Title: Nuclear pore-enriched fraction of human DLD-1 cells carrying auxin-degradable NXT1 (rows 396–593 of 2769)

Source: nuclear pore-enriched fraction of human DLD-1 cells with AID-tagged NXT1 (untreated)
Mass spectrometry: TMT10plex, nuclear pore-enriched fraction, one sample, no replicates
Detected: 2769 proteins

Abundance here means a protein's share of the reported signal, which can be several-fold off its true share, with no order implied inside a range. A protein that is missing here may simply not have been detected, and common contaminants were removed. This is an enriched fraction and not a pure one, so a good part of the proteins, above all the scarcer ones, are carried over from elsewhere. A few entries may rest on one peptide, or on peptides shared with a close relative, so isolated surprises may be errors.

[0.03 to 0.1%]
AATF – Protein AATF [Q9NY61]	annotated in: nucleus and nucleolus
ABLIM1 – Actin-binding LIM protein 1 [O14639]	annotated in: cytoplasm and cytoskeleton
ACTB – Actin, cytoplasmic 1 [P60709]	annotated in: cytoplasm and cytoskeleton
AHCTF1 – Protein ELYS [Q8WYP5]	annotated in: cytoplasm and nucleus
AKAP2 – A-kinase anchor protein 2 [ENSG00000241978]
AP2A1 – AP-2 complex subunit alpha-1 [O95782]	annotated in: cell membrane and membrane
AP2M1 – AP-2 complex subunit mu [Q96CW1]	annotated in: cell membrane and membrane
API5 – Apoptosis inhibitor 5 [Q9BZZ5]	annotated in: nucleus and cytoplasm
ARGLU1 – Arginine and glutamate-rich protein 1 [Q9NWB6]	annotated in: nucleus and chromosome
ARHGAP32 – Rho GTPase-activating protein 32 [A7KAX9]	annotated in: postsynaptic density and cell projection
ARHGAP5 – Rho GTPase-activating protein 5 [Q13017]	annotated in: cytoplasm and cell membrane
ARID2 – AT-rich interactive domain-containing protein 2 [Q68CP9]	annotated in: nucleus
ASH2L – Set1/Ash2 histone methyltransferase complex subunit ASH2 [Q9UBL3]	annotated in: nucleus
ATAD2 – ATPase family AAA domain-containing protein 2 [Q6PL18]	annotated in: nucleus
ATRX – Transcriptional regulator ATRX [P46100]	annotated in: nucleus and chromosome
ATXN2L – Ataxin-2-like protein [Q8WWM7]	annotated in: membrane and cytoplasm
BAZ1B – Tyrosine-protein kinase BAZ1B [Q9UIG0]	annotated in: nucleus
BMS1 – Ribosome biogenesis protein BMS1 homolog [Q14692]	annotated in: nucleus and nucleolus
BPTF – Nucleosome-remodeling factor subunit BPTF [Q12830]	annotated in: cytoplasm and nucleus
BRD8 – Bromodomain-containing protein 8 [Q9H0E9]	annotated in: nucleus
CBX3 – Chromobox protein homolog 3 [Q13185]	annotated in: nucleus
CDC27 – Cell division cycle protein 27 homolog [P30260]	annotated in: nucleus and cytoplasm
CDC40 – Pre-mRNA-processing factor 17 [O60508]	annotated in: nucleus
CHD1 – Chromodomain-helicase-DNA-binding protein 1 [O14646]	annotated in: nucleus and cytoplasm
CHD2 – Chromodomain-helicase-DNA-binding protein 2 [O14647]	annotated in: nucleus
CHD3 – Chromodomain-helicase-DNA-binding protein 3 [Q12873]	annotated in: nucleus and pml body
CIRBP – Cold-inducible RNA-binding protein [Q14011]	annotated in: nucleus and nucleoplasm
CIT – Citron Rho-interacting kinase [O14578]	annotated in: cytoplasm
CMTR1 – Cap-specific mRNA (nucleoside-2'-O-)-methyltransferase 1 [Q8N1G2]	annotated in: nucleus
CPSF2 – Cleavage and polyadenylation specificity factor subunit 2 [Q9P2I0]	annotated in: nucleus
CPSF7 – Cleavage and polyadenylation specificity factor subunit 7 [Q8N684]	annotated in: nucleus and cytoplasm
CROCC – Rootletin [Q5TZA2]	annotated in: cytoplasm and cytoskeleton
CRYBG2 – Beta/gamma crystallin domain-containing protein 2 [Q8N1P7]
CSTF1 – Cleavage stimulation factor subunit 1 [Q05048]	annotated in: nucleus
CSTF3 – Cleavage stimulation factor subunit 3 [Q12996]	annotated in: nucleus
CTNNB1 – Catenin beta-1 [P35222]	annotated in: cytoplasm and nucleus
CTR9 – RNA polymerase-associated protein CTR9 homolog [Q6PD62]	annotated in: nucleus
DBNL – Drebrin-like protein [Q9UJU6]	annotated in: cytoplasm and cytoskeleton
DCTN1 – Dynactin subunit 1 [Q14203]	annotated in: cytoplasm and cytoskeleton
DDX18 – ATP-dependent RNA helicase DDX18 [Q9NVP1]	annotated in: nucleus and nucleolus
DDX24 – ATP-dependent RNA helicase DDX24 [Q9GZR7]	annotated in: cytoplasm and nucleus
DDX6 – Probable ATP-dependent RNA helicase DDX6 [P26196]	annotated in: cytoplasm and p-body
DLG1 – Disks large homolog 1 [Q12959]	annotated in: cell membrane and basolateral cell membrane
DLG5 – Disks large homolog 5 [Q8TDM6]	annotated in: cell junction and cell membrane
DMAP1 – DNA methyltransferase 1-associated protein 1 [Q9NPF5]	annotated in: nucleus and cytoplasm
DNTTIP2 – Deoxynucleotidyltransferase terminal-interacting protein 2 [Q5QJE6]	annotated in: nucleus and nucleolus
DOCK6 – Dedicator of cytokinesis protein 6 [Q96HP0]	annotated in: cytoplasm and perinuclear region
DOCK7 – Dedicator of cytokinesis protein 7 [Q96N67]	annotated in: cell projection and axon
DPF2 – Zinc finger protein ubi-d4 [Q92785]	annotated in: nucleus and cytoplasm
DST – Dystonin [Q03001]	annotated in: cytoplasm and cytoskeleton
EIF2S1 – Eukaryotic translation initiation factor 2 subunit 1 [P05198]	annotated in: cytoplasm and stress granule
EIF3A – Eukaryotic translation initiation factor 3 subunit A [Q14152]	annotated in: cytoplasm
EMG1 – Ribosomal RNA small subunit methyltransferase NEP1 [Q92979]	annotated in: nucleus and nucleolus
EPB41L1 – Band 4.1-like protein 1 [Q9H4G0]	annotated in: cytoplasm and cytoskeleton
ERCC3 – General transcription and DNA repair factor IIH helicase/translocase subunit XPB [P19447]	annotated in: nucleus
FEN1 – Flap endonuclease 1 [P39748]	annotated in: nucleus and nucleolus
FIP1L1 – Pre-mRNA 3'-end-processing factor FIP1 [Q6UN15]	annotated in: nucleus
FLOT1 – Flotillin-1 [O75955]	annotated in: cell membrane and endosome
FLOT2 – Flotillin-2 [Q14254]	annotated in: cell membrane and membrane
GAR1 – H/ACA ribonucleoprotein complex subunit 1 [Q9NY12]	annotated in: nucleus and nucleolus
GATAD2B – Transcriptional repressor p66-beta [Q8WXI9]	annotated in: nucleus and chromosome
GDF15 – Growth/differentiation factor 15 [Q99988]	annotated in: secreted
GLUD1 – Glutamate dehydrogenase 1, mitochondrial [P00367]	annotated in: mitochondrion and endoplasmic reticulum
GTF3C2 – General transcription factor 3C polypeptide 2 [Q8WUA4]	annotated in: nucleus
GTF3C5 – General transcription factor 3C polypeptide 5 [Q9Y5Q8]	annotated in: nucleus
HDAC2 – Histone deacetylase 2 [Q92769]	annotated in: nucleus and cytoplasm
HMGN3 – High mobility group nucleosome-binding domain-containing protein 3 [Q15651]	annotated in: nucleus
HSP90AB1 – Heat shock protein HSP 90-beta [P08238]	annotated in: cytoplasm and melanosome
HSP90B1 – Endoplasmin [P14625]	annotated in: endoplasmic reticulum and sarcoplasmic reticulum lumen
HSPA14 – Heat shock 70 kDa protein 14 [Q0VDF9]	annotated in: cytoplasm and cytosol
HSPA9 – Stress-70 protein, mitochondrial [P38646]	annotated in: mitochondrion and nucleus
ITGA6 – Integrin alpha-6 [P23229]	annotated in: cell membrane
ITGB4 – Integrin beta-4 [P16144]	annotated in: cell membrane and cell junction
ITPRID2 – Protein ITPRID2 [P28290]	annotated in: cytoplasm
IWS1 – Protein IWS1 homolog [Q96ST2]	annotated in: nucleus
KDM2A – Lysine-specific demethylase 2A [Q9Y2K7]	annotated in: nucleus and nucleoplasm
KIF20B – Kinesin-like protein KIF20B [Q96Q89]	annotated in: nucleus and cytoplasm
KIF5B – Kinesin-1 heavy chain [P33176]	annotated in: cytoplasm and cytoskeleton
KRI1 – Protein KRI1 homolog [Q8N9T8]
LGALS3 – Galectin-3 [P17931]	annotated in: cytoplasm and nucleus
LLGL2 – LLGL scribble cell polarity complex component 2 [Q6P1M3]	annotated in: cytoplasm
LUC7L3 – Luc7-like protein 3 [O95232]	annotated in: nucleus
LYAR – Cell growth-regulating nucleolar protein [Q9NX58]	annotated in: nucleus and nucleolus
MAP2 – Microtubule-associated protein 2 [P11137]	annotated in: cytoplasm and cytoskeleton
MAP7 – Ensconsin [Q14244]	annotated in: cytoplasm and perinuclear region
MARS1 – Methionine--tRNA ligase, cytoplasmic [P56192]	annotated in: cytoplasm and cytosol
MCM3AP – Germinal-center associated nuclear protein [O60318]	annotated in: nucleus and nuclear pore complex
MDC1 – Mediator of DNA damage checkpoint protein 1 [Q14676]	annotated in: nucleus and chromosome
MED14 – Mediator of RNA polymerase II transcription subunit 14 [O60244]	annotated in: nucleus
MED17 – Mediator of RNA polymerase II transcription subunit 17 [Q9NVC6]	annotated in: nucleus
METAP1 – Methionine aminopeptidase 1 [P53582]	annotated in: cytoplasm
MPHOSPH8 – M-phase phosphoprotein 8 [Q99549]	annotated in: nucleus and chromosome
MTA1 – Metastasis-associated protein MTA1 [Q13330]	annotated in: nucleus and cytoplasm
MYH14 – Myosin-14 [Q7Z406]
MYL6 – Myosin light polypeptide 6 [P60660]
MYO6 – Unconventional myosin-VI [Q9UM54]	annotated in: Golgi and nucleus
NBN – Nibrin [O60934]	annotated in: nucleus and chromosome
NFRKB – Nuclear factor related to kappa-B-binding protein [Q6P4R8]	annotated in: nucleus
NHS – Actin remodeling regulator NHS [Q6T4R5]	annotated in: apical cell membrane and cell projection
NKRF – NF-kappa-B-repressing factor [O15226]	annotated in: nucleus and nucleolus
NOL10 – Nucleolar protein 10 [Q9BSC4]	annotated in: nucleus and nucleolus
NOL6 – Nucleolar protein 6 [Q9H6R4]	annotated in: nucleus and nucleolus
NSD3 – Histone-lysine N-methyltransferase NSD3 [Q9BZ95]	annotated in: nucleus and chromosome
NUP35 – Nucleoporin NUP35 [Q8NFH5]	annotated in: nucleus and nuclear pore complex
NUP37 – Nucleoporin Nup37 [Q8NFH4]	annotated in: chromosome and centromere
NUP58 – Nucleoporin p58/p45 [Q9BVL2]	annotated in: nucleus and nuclear pore complex
PAFAH1B1 – Platelet-activating factor acetylhydrolase IB subunit beta [P43034]	annotated in: cytoplasm and cytoskeleton
PCBP1 – Poly(rC)-binding protein 1 [Q15365]	annotated in: nucleus and cytoplasm
PCNT – Pericentrin [O95613]	annotated in: cytoplasm and cytoskeleton
PDLIM5 – PDZ and LIM domain protein 5 [Q96HC4]	annotated in: postsynaptic density and presynapse
PDLIM7 – PDZ and LIM domain protein 7 [Q9NR12]	annotated in: cytoplasm and cytoskeleton
PDS5A – Sister chromatid cohesion protein PDS5 homolog A [Q29RF7]	annotated in: nucleus
PHF6 – PHD finger protein 6 [Q8IWS0]	annotated in: nucleus and nucleolus
PLCB3 – 1-phosphatidylinositol 4,5-bisphosphate phosphodiesterase beta-3 [Q01970]	annotated in: cytoplasm and membrane
PLEKHA5 – Pleckstrin homology domain-containing family A member 5 [Q9HAU0]	annotated in: cytoplasm
PLEKHA6 – Pleckstrin homology domain-containing family A member 6 [Q9Y2H5]
PLEKHA7 – Pleckstrin homology domain-containing family A member 7 [Q6IQ23]	annotated in: cell junction and adherens junction
PLRG1 – Pleiotropic regulator 1 [O43660]	annotated in: nucleus
PLS1 – Plastin-1 [Q14651]	annotated in: cytoplasm and cell projection
POLR1B – DNA-directed RNA polymerase I subunit RPA2 [Q9H9Y6]	annotated in: nucleus and nucleolus
POLR1G – DNA-directed RNA polymerase I subunit RPA34 [O15446]	annotated in: nucleus and nucleolus
POLR2A – DNA-directed RNA polymerase II subunit RPB1 [ENSG00000181222]
PPFIA1 – Liprin-alpha-1 [Q13136]	annotated in: cytoplasm and cell cortex
PPIG – Peptidyl-prolyl cis-trans isomerase G [Q13427]	annotated in: nucleus
PRDX2 – Peroxiredoxin-2 [P32119]	annotated in: cytoplasm
PRP4K – Serine/threonine-protein kinase PRP4 homolog [Q13523]	annotated in: nucleus and chromosome
PRSS23 – Serine protease 23 [O95084]	annotated in: secreted
PTPN13 – Tyrosine-protein phosphatase non-receptor type 13 [Q12923]	annotated in: cytoplasm and cytoskeleton
RAD23B – UV excision repair protein RAD23 homolog B [P54727]	annotated in: nucleus and cytoplasm
RBBP4 – Histone-binding protein RBBP4 [Q09028]	annotated in: nucleus and chromosome
RBBP5 – Retinoblastoma-binding protein 5 [Q15291]	annotated in: nucleus
RBBP7 – Histone-binding protein RBBP7 [Q16576]	annotated in: nucleus
RBM26 – RNA-binding protein 26 [Q5T8P6]
RBM27 – RNA-binding protein 27 [Q9P2N5]	annotated in: cytoplasm and nucleus
RBM28 – RNA-binding protein 28 [Q9NW13]	annotated in: nucleus and nucleolus
RBM33 – RNA-binding protein 33 [Q96EV2]	annotated in: nucleus and cytoplasm
RCC1 – Regulator of chromosome condensation [P18754]	annotated in: nucleus and chromosome
RDX – Radixin [P35241]	annotated in: cell membrane and cytoplasm
RFC2 – Replication factor C subunit 2 [P35250]	annotated in: nucleus
RNPS1 – RNA-binding protein with serine-rich domain 1 [Q15287]	annotated in: nucleus and cytoplasm
RPL3 – Large ribosomal subunit protein uL3 [P39023]	annotated in: nucleus and nucleolus
RPL4 – Large ribosomal subunit protein uL4 [P36578]	annotated in: cytoplasm
RPN1 – Dolichyl-diphosphooligosaccharide--protein glycosyltransferase subunit 1 [P04843]	annotated in: endoplasmic reticulum and melanosome
RPS2 – Small ribosomal subunit protein uS5 [P15880]	annotated in: cytoplasm and nucleus
RPS3A – Small ribosomal subunit protein eS1 [P61247]	annotated in: cytoplasm and nucleus
RPSA – Small ribosomal subunit protein uS2 [P08865]	annotated in: cell membrane and cytoplasm
RRP15 – RRP15-like protein [Q9Y3B9]
RRP1B – Ribosomal RNA processing protein 1 homolog B [Q14684]	annotated in: nucleus and nucleolus
RSF1 – Remodeling and spacing factor 1 [Q96T23]	annotated in: nucleus
RSL1D1 – Ribosomal L1 domain-containing protein 1 [O76021]	annotated in: nucleus and nucleolus
SAP18 – Histone deacetylase complex subunit SAP18 [O00422]	annotated in: nucleus and cytoplasm
SARG – Specifically androgen-regulated gene protein [Q9BW04]	annotated in: cytoplasm
SEC13 – Protein SEC13 homolog [P55735]	annotated in: cytoplasmic vesicle and copii-coated vesicle membrane
SEPTIN10 – Septin-10 [Q9P0V9]	annotated in: cytoplasm and cytoskeleton
SEPTIN8 – Septin-8 [Q92599]	annotated in: cytoplasm and cytoskeleton
SF1 – Splicing factor 1 [Q15637]	annotated in: nucleus
SH3BP4 – SH3 domain-binding protein 4 [Q9P0V3]	annotated in: membrane and clathrin-coated pit
SIPA1L3 – Signal-induced proliferation-associated 1-like protein 3 [O60292]	annotated in: apical cell membrane
SLTM – SAFB-like transcription modulator [Q9NWH9]	annotated in: nucleus
SMARCA2 – SWI/SNF-related matrix-associated actin-dependent regulator of chromatin subfamily A member 2 [P51531]	annotated in: nucleus
SMC2 – Structural maintenance of chromosomes protein 2 [O95347]	annotated in: nucleus and cytoplasm
SMC4 – Structural maintenance of chromosomes protein 4 [Q9NTJ3]	annotated in: nucleus and cytoplasm
SMU1 – WD40 repeat-containing protein SMU1 [Q2TAY7]	annotated in: cytoplasm and nucleus
SNRPA – U1 small nuclear ribonucleoprotein A [P09012]	annotated in: nucleus
SNRPB – Small nuclear ribonucleoprotein-associated proteins B and B' [P14678]	annotated in: cytoplasm and cytosol
SNRPC – U1 small nuclear ribonucleoprotein C [P09234]	annotated in: nucleus
SNRPD3 – Small nuclear ribonucleoprotein Sm D3 [P62318]	annotated in: cytoplasm and cytosol
SPECC1 – Cytospin-B [Q5M775]	annotated in: nucleus and membrane
SPEN – Msx2-interacting protein [Q96T58]	annotated in: nucleus
SPTBN2 – Spectrin beta chain, non-erythrocytic 2 [O15020]	annotated in: cytoplasm and cytoskeleton
SSBP1 – Single-stranded DNA-binding protein, mitochondrial [Q04837]	annotated in: mitochondrion
STAG1 – Cohesin subunit SA-1 [Q8WVM7]	annotated in: nucleus and chromosome
STAG2 – Cohesin subunit SA-2 [Q8N3U4]	annotated in: nucleus and chromosome
SUZ12 – Polycomb protein SUZ12 [Q15022]	annotated in: nucleus
TAF5 – Transcription initiation factor TFIID subunit 5 [Q15542]	annotated in: nucleus
TAF6 – Transcription initiation factor TFIID subunit 6 [P49848]	annotated in: nucleus
TASOR2 – Protein TASOR 2 [Q5VWN6]
TAX1BP1 – Tax1-binding protein 1 [Q86VP1]	annotated in: cytoplasm and mitochondrion
THOC6 – THO complex subunit 6 [Q86W42]	annotated in: nucleus
TJP3 – Tight junction protein ZO-3 [O95049]	annotated in: cell membrane and cell junction
TMOD3 – Tropomodulin-3 [Q9NYL9]	annotated in: cytoplasm and cytoskeleton
TMPO – c("Lamina-associated polypeptide 2, isoforms beta/gamma [ENSG00000120802]
TOE1 – Target of EGR1 protein 1 [Q96GM8]	annotated in: nucleus and nucleolus
TPX2 – Targeting protein for Xklp2 [Q9ULW0]	annotated in: nucleus and cytoplasm
TRIM25 – E3 ubiquitin/ISG15 ligase TRIM25 [Q14258]	annotated in: cytoplasm and stress granule
TRIOBP – TRIO and F-actin-binding protein [Q9H2D6]	annotated in: nucleus and cytoplasm
U2AF2 – Splicing factor U2AF 65 kDa subunit [P26368]	annotated in: nucleus
UBAP2L – Ubiquitin-associated protein 2-like [Q14157]	annotated in: nucleus and chromosome
UTP14A – U3 small nucleolar RNA-associated protein 14 homolog A [Q9BVJ6]	annotated in: nucleus and nucleolus
UTP15 – U3 small nucleolar RNA-associated protein 15 homolog [Q8TED0]	annotated in: nucleus and nucleolus
UTP18 – U3 small nucleolar RNA-associated protein 18 homolog [Q9Y5J1]	annotated in: nucleus and nucleolus
WBP11 – WW domain-binding protein 11 [Q9Y2W2]	annotated in: nucleus and cytoplasm
WDR75 – WD repeat-containing protein 75 [Q8IWA0]	annotated in: nucleus and nucleolus
WTAP – Pre-mRNA-splicing regulator WTAP [Q15007]	annotated in: nucleus and nucleoplasm
ZC3H13 – Zinc finger CCCH domain-containing protein 13 [Q5T200]	annotated in: nucleus and nucleoplasm
ZC3H15 – Zinc finger CCCH domain-containing protein 15 [Q8WU90]	annotated in: cytoplasm and nucleus
ZMYM4 – Zinc finger MYM-type protein 4 [Q5VZL5]
ZNF207 – BUB3-interacting and GLEBS motif-containing protein ZNF207 [O43670]	annotated in: nucleus and chromosome